# RAB14 Ras-related protein Rab-14, Macaca mulatta

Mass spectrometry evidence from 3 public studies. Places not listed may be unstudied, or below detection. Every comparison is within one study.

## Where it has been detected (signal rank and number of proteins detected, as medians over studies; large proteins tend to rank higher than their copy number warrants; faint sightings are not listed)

- primary visual cortex; rank 150 of 1200 (1 study)
- entorhinal cortex; rank 180 of 1300 (1 study)
- dorsolateral prefrontal cortex; rank 240 of 1100 (1 study)
- seminal plasma; rank 680 of 1600 (1 study)

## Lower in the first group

- gestation day 135 vs day 85 [albumin-depleted amniotic fluid from pregnant rhesus macaques]: 1.3-fold (n=7)